# Bilophila wadsworthia 3.1.6 proteome during DHPS respiration compared with sulfite respiration

Bilophila wadsworthia, an anaerobic gut bacterium, can use organosulfonates such as 2,3-dihydroxypropane-1-sulfonate (DHPS) as respiratory electron acceptors. It first cleaves off sulfite, which dissimilatory sulfite reductase then reduces to hydrogen sulfide. Cells were grown for two days on L-lactate with either racemic DHPS or inorganic sulfite as acceptor. The comparison isolates the proteins needed to take up and desulfonate DHPS.

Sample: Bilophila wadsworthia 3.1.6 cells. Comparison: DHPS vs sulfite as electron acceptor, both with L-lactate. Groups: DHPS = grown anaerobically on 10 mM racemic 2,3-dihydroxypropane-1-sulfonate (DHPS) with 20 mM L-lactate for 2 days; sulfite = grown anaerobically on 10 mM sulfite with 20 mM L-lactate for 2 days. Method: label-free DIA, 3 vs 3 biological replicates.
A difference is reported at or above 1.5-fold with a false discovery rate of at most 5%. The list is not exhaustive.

Of 1956 proteins compared, 83 were higher and 100 lower in “DHPS” than in “sulfite”.

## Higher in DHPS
TRAP-type transport system periplasmic protein (2563292936)  250x, 3/3 agree
TRAP-type transport system periplasmic protein (2563290960)  140x, 3/3 agree
TRAP-type transport system periplasmic protein (2563292935)  140x, 3/3 agree
acyl-CoA reductase-like NAD-dependent aldehyde dehydrogenase (2563291400)  120x, 3/3 agree
succinyl-CoA synthetase beta subunit (2563291399)  83x, 3/3 agree
uncharacterized protein (2563290964)  41x, 3/3 agree
3-hydroxyisobutyrate dehydrogenase-like beta-hydroxyacid dehydrogenase (2563292930)  22x, 3/3 agree
ABC-type nitrate/sulfonate/bicarbonate transport system substrate-binding protein (2563291402)  17x, 3/3 agree
succinyl-CoA synthetase alpha subunit (2563291398)  12x, 3/3 agree
glycyl-radical enzyme activating protein (2563290962)  12x, 3/3 agree
(2S)-3-sulfopropanediol sulfolyase (2563290963)  10x, 3/3 agree
hypothetical protein (2563290604)  6.5x, 3/3 agree
putative tricarboxylic transport membrane protein (2563291403)  5.8x, 3/3 agree
hypothetical protein (2563290855)  5.4x, 3/3 agree
Asp-tRNA(Asn)/Glu-tRNA(Gln) amidotransferase A subunit family amidase (2563291406)  5.2x, 3/3 agree
zinc resistance-associated protein (2563290008)  4.5x, 3/3 agree
iron-sulfur cluster protein (2563291482)  4.4x, 3/3 agree
isethionate sulfite-lyase activating enzyme (2563291485)  4.4x, 3/3 agree
HSP20 family protein (2563291273)  4.4x, 3/3 agree
hypothetical protein (2563293098)  4.3x, 3/3 agree
L-lactate dehydrogenase complex protein LldG (2563291481)  3.9x, 3/3 agree
hypothetical protein (2563290544)  3.5x, 3/3 agree
hypothetical protein (2563293254)  3.5x, 3/3 agree
type I phosphodiesterase/nucleotide pyrophosphatase (2563293478)  3.3x, 3/3 agree
predicted amidohydrolase YtcJ (2563292480)  3.2x, 3/3 agree
uncharacterized protein DUF4384 (2563290541)  3.2x, 3/3 agree
xanthine permease (2563292525)  3.2x, 3/3 agree
uncharacterized protein DUF4384 (2563290546)  3.1x, 3/3 agree
nucleoid DNA-binding protein (2563291507)  3.1x, 3/3 agree
hydrogenase large subunit (2563292409)  3.1x, 3/3 agree
hypothetical protein (2563290359)  3x, 3/3 agree
hypothetical protein (2563290091)  3x, 3/3 agree
ABC-type nitrate/sulfonate/bicarbonate transport system substrate-binding protein (2563291397)  3x, 3/3 agree
ABC-type nitrate/sulfonate/bicarbonate transport system permease component (2563289709)  2.8x, 3/3 agree
phosphate transport system substrate-binding protein (2563291990)  2.7x, 3/3 agree
ATP-dependent Clp protease ATP-binding subunit ClpA (2563290731)  2.7x, 3/3 agree
hydrogenase large subunit (2563291301)  2.7x, 3/3 agree
glycolate dehydrogenase iron-sulfur subunit (2563292013)  2.6x, 3/3 agree
uncharacterized protein (2563291282)  2.4x, 3/3 agree
glycolate dehydrogenase FAD-linked subunit (2563292012)  2.3x, 3/3 agree
urease accessory protein (2563293203)  2.3x, 3/3 agree
bacterioferritin (2563291413)  2.3x, 3/3 agree
hypothetical protein (2563290540)  2.3x, 3/3 agree
urease subunit beta (2563293199)  2.2x, 3/3 agree
wyosine [tRNA(Phe)-imidazoG37] synthetase (radical SAM superfamily) (2563292761)  2.2x, 3/3 agree
formate dehydrogenase iron-sulfur subunit (2563290434)  2.2x, 3/3 agree
hypothetical protein (2563293230)  2.1x, 3/3 agree
4Fe-4S dicluster protein (2563291014)  2.1x, 3/3 agree
diguanylate cyclase (GGDEF)-like protein (2563292989)  2.1x, 3/3 agree
putative pre-16S rRNA nuclease (2563290779)  2.1x, 3/3 agree
uncharacterized protein DUF87 (2563290563)  2.1x, 3/3 agree
4-carboxymuconolactone decarboxylase (2563290390)  2x, 3/3 agree
uncharacterized protein DUF5666 (2563290860)  2x, 3/3 agree
uncharacterized protein (2563292759)  2x, 3/3 agree
Cys-tRNA(Pro)/Cys-tRNA(Cys) deacylase (2563291869)  2x, 3/3 agree
cytochrome c553 (2563291981)  2x, 3/3 agree
hypothetical protein (2563291010)  2x, 3/3 agree
hypothetical protein (2563291432)  1.9x, 3/3 agree
urease subunit gamma (2563293198)  1.9x, 3/3 agree
Fe-S oxidoreductase (2563290430)  1.9x, 3/3 agree
alcohol dehydrogenase (2563291747)  1.8x, 3/3 agree
aspartate aminotransferase-like enzyme (2563291694)  1.8x, 3/3 agree
gluconate 2-dehydrogenase alpha chain (2563289969)  1.8x, 3/3 agree
peptidoglycan-associated lipoprotein (2563291290)  1.8x, 3/3 agree
phosphatidylserine decarboxylase (2563291048)  1.8x, 3/3 agree
Ni/Fe-hydrogenase subunit HybB-like protein (2563290433)  1.8x, 3/3 agree
long-chain fatty acid transport protein (2563290746)  1.8x, 3/3 agree
DNA-binding transcriptional LysR family regulator (2563293051)  1.7x, 3/3 agree
AMIN domain-containing protein (2563291834)  1.7x, 3/3 agree
ATP-binding protein involved in chromosome partitioning (2563292762)  1.7x, 3/3 agree
urease subunit alpha (2563293200)  1.7x, 3/3 agree
uncharacterized membrane protein (2563291906)  1.7x, 3/3 agree
ech hydrogenase subunit E (2563291016)  1.7x, 3/3 agree
regulator of cell morphogenesis and NO signaling (2563290103)  1.7x, 3/3 agree
DNA mismatch repair protein MutL (2563290761)  1.6x, 3/3 agree
large subunit ribosomal protein L10 (2563290895)  1.6x, 3/3 agree
branched-chain amino acid aminotransferase (2563291286)  1.6x, 3/3 agree
autotransporter-associated beta strand protein (2563292287)  1.6x, 3/3 agree
methionyl aminopeptidase (2563290823)  1.6x, 3/3 agree
hypothetical protein (2563292763)  1.6x, 3/3 agree
membrane-bound hydrogenase subunit mbhJ (2563291013)  1.6x, 3/3 agree
D-glycero-beta-D-manno-heptose 1-phosphate adenylyltransferase (2563291866)  1.5x, 3/3 agree

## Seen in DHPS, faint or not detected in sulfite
solute carrier family 13 (sodium-dependent dicarboxylate transporter), member 2/3/5 (2563291401)  3/3 replicates

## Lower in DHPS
heavy-metal-associated domain-containing protein (2563289883)  40x, 3/3 agree
pyridoxal 5'-phosphate synthase pdxS subunit (2563290151)  22x, 3/3 agree
TRAP-type C4-dicarboxylate transport system substrate-binding protein (2563292075)  20x, 3/3 agree
uncharacterized protein DUF6110 (2563289885)  13x, 3/3 agree
NitT/TauT family transport system substrate-binding protein (2563293018)  13x, 3/3 agree
5'-deoxynucleotidase YfbR-like HD superfamily hydrolase (2563291138)  11x, 3/3 agree
ferrous iron transport protein B (2563289886)  11x, 3/3 agree
predicted Rossmann fold flavoprotein (2563291139)  11x, 3/3 agree
DNA-binding PadR family transcriptional regulator (2563293020)  9.1x, 3/3 agree
pyruvate, orthophosphate dikinase (2563292187)  8.9x, 3/3 agree
competence protein ComEA (2563292486)  8.4x, 3/3 agree
ribosome-associated protein (2563291140)  8.4x, 3/3 agree
ABC-type nitrate/sulfonate/bicarbonate transport system ATPase subunit (2563293016)  7.3x, 3/3 agree
dihydroorotate dehydrogenase electron transfer subunit (2563291142)  6.5x, 3/3 agree
RHH-type transcriptional regulator, proline utilization regulon repressor / proline dehydrogenase / delta 1-pyrroline-5-carboxylate dehydrogenase (2563292568)  6.1x, 3/3 agree
hypothetical protein (2563292153)  6x, 3/3 agree
hypothetical protein (2563292484)  5.5x, 3/3 agree
citrate lyase subunit beta / citryl-CoA lyase (2563292155)  5.4x, 3/3 agree
malate dehydrogenase (oxaloacetate-decarboxylating) (2563292156)  5.3x, 3/3 agree
ferredoxin hydrogenase large subunit (2563292251)  5.1x, 3/3 agree
dihydroorotate dehydrogenase (NAD+) catalytic subunit (2563291141)  4.7x, 3/3 agree
molybdenum transport protein (2563292218)  4.7x, 3/3 agree
hypothetical protein (2563292485)  4.6x, 3/3 agree
alcohol dehydrogenase (2563290875)  4.6x, 3/3 agree
succinyl-CoA synthetase beta subunit (2563292152)  4.6x, 3/3 agree
ABC-type nitrate/sulfonate/bicarbonate transport system substrate-binding protein (2563292513)  4.4x, 3/3 agree
succinyl-CoA synthetase alpha subunit (2563292154)  4.4x, 3/3 agree
hypothetical protein (2563293371)  4x, 3/3 agree
hypothetical protein (2563290942)  4x, 3/3 agree
flavodoxin-like protein (2563289894)  3.8x, 3/3 agree
heme iron utilization protein (2563289895)  3.6x, 3/3 agree
hypothetical protein (2563289903)  3.4x, 3/3 agree
putative tricarboxylic transport membrane protein (2563289837)  3.4x, 3/3 agree
MtaA/CmuA family methyltransferase (2563292035)  3.2x, 3/3 agree
hypothetical protein (2563291905)  2.9x, 3/3 agree
tRNA(Arg) A34 adenosine deaminase TadA (2563292211)  2.9x, 3/3 agree
ADP-ribosylglycohydrolase (2563292602)  2.9x, 3/3 agree
methyltransferase family protein (2563293404)  2.9x, 3/3 agree
aldehyde oxidoreductase (2563293320)  2.9x, 3/3 agree
putative redox protein (2563292677)  2.9x, 3/3 agree
uncharacterized protein (2563293149)  2.9x, 3/3 agree
molybdate transport system substrate-binding protein (2563292220)  2.7x, 3/3 agree
hypothetical protein (2563292456)  2.7x, 3/3 agree
hypothetical protein (2563290938)  2.6x, 3/3 agree
succinate dehydrogenase subunit C (2563291066)  2.6x, 3/3 agree
glycogen synthase (2563289908)  2.5x, 3/3 agree
taurine-pyruvate aminotransferase (2563290520)  2.5x, 3/3 agree
sn-glycerol 3-phosphate transport system permease protein (2563291477)  2.4x, 3/3 agree
ABC-type nitrate/sulfonate/bicarbonate transport system substrate-binding protein (2563289712)  2.4x, 3/3 agree
methyltransferase family protein (2563292228)  2.4x, 2/2 agree
hemoglobin/transferrin/lactoferrin receptor protein (2563289899)  2.4x, 3/3 agree
large subunit ribosomal protein L35 (2563289964)  2.3x, 3/3 agree
phage/conjugal plasmid C-4 type zinc finger TraR family protein (2563291724)  2.3x, 3/3 agree
Tir chaperone family protein CesT (2563292643)  2.2x, 3/3 agree
anaerobilin synthase (2563289900)  2.2x, 3/3 agree
4-hydroxy-tetrahydrodipicolinate synthase (2563289664)  2.2x, 3/3 agree
ABC-type nitrate/sulfonate/bicarbonate transport system substrate-binding protein (2563293485)  2.1x, 3/3 agree
DNA-binding protein HU-beta (2563290508)  2.1x, 3/3 agree
Tir chaperone family protein CesT (2563293468)  2.1x, 3/3 agree
formyltetrahydrofolate synthetase (2563290188)  2.1x, 3/3 agree
hypothetical protein (2563292345)  2.1x, 3/3 agree
MtaA/CmuA family methyltransferase (2563292036)  2.1x, 3/3 agree
3-methyl-2-oxobutanoate hydroxymethyltransferase (2563290630)  2x, 3/3 agree
predicted amidohydrolase YtcJ (2563293126)  2x, 3/3 agree
predicted CoA-substrate-specific enzyme activase (2563291181)  2x, 3/3 agree
cysteine-rich protein (2563293319)  2x, 3/3 agree
hypothetical protein (2563292671)  2x, 3/3 agree
purine-nucleoside/S-methyl-5'-thioadenosine phosphorylase / adenosine deaminase (2563291031)  2x, 3/3 agree
hypothetical protein (2563293176)  2x, 3/3 agree
transketolase (2563290120)  2x, 3/3 agree
uncharacterized protein DUF3626 (2563293467)  1.9x, 3/3 agree
uncharacterized protein DUF4125 (2563290326)  1.9x, 3/3 agree
succinate dehydrogenase iron-sulfur subunit (2563291064)  1.9x, 3/3 agree
multimeric flavodoxin WrbA (2563289799)  1.9x, 3/3 agree
tetratricopeptide repeat protein (2563290228)  1.9x, 3/3 agree
ABC-type amino acid transport substrate-binding protein (2563293452)  1.9x, 3/3 agree
hypothetical protein (2563290211)  1.9x, 3/3 agree
pyruvate-ferredoxin/flavodoxin oxidoreductase (2563293140)  1.9x, 3/3 agree
TRAP-type transport system periplasmic protein (2563291809)  1.9x, 3/3 agree
phage/conjugal plasmid C-4 type zinc finger TraR family protein (2563289677)  1.9x, 3/3 agree
type III secretion protein W (2563290225)  1.8x, 3/3 agree
hypothetical protein (2563290216)  1.8x, 3/3 agree
hypothetical protein (2563293380)  1.8x, 3/3 agree
molybdate transport system substrate-binding protein (2563291658)  1.8x, 3/3 agree
sirohydrochlorin cobaltochelatase (2563292971)  1.8x, 3/3 agree
response regulator receiver domain-containing protein (2563292103)  1.7x, 3/3 agree
methylmalonyl-CoA mutase cobalamin-binding domain/chain/corrinoid protein of di/trimethylamine methyltransferase (2563292033)  1.7x, 3/3 agree
hypothetical protein (2563289689)  1.7x, 3/3 agree
cytochrome c-type biogenesis protein CcmH/NrfG (2563290854)  1.7x, 3/3 agree
predicted outer membrane repeat protein (2563292455)  1.7x, 3/3 agree
uncharacterized membrane protein YadS (2563291689)  1.6x, 3/3 agree
aspartate aminotransferase-like enzyme (2563291167)  1.6x, 3/3 agree
succinate dehydrogenase flavoprotein subunit (2563291065)  1.6x, 3/3 agree
K+:H+ antiporter (2563290456)  1.6x, 3/3 agree
glycine reductase complex component B subunit gamma (2563289974)  1.6x, 3/3 agree
glycine reductase complex component B subunit gamma (2563289973)  1.6x, 3/3 agree
glycine reductase complex component B subunit alpha and beta (2563289972)  1.6x, 3/3 agree
glycolate dehydrogenase FAD-linked subunit (2563292157)  1.6x, 3/3 agree
putative tricarboxylic transport membrane protein (2563290953)  1.5x, 3/3 agree
thiol:disulfide interchange protein (2563291847)  1.5x, 3/3 agree

The (2S)-3-sulfopropanediol sulfolyase rises on DHPS together with its glycyl-radical activating protein. This glycyl radical enzyme cleaves the carbon-sulfur bond of DHPS. A set of TRAP-type periplasmic binding proteins and a separate gene cluster coding for an aldehyde dehydrogenase, succinyl-CoA synthetase subunits and sulfonate/tricarboxylate transport components also rise strongly, which points to co-induced uptake and downstream carbon-processing genes.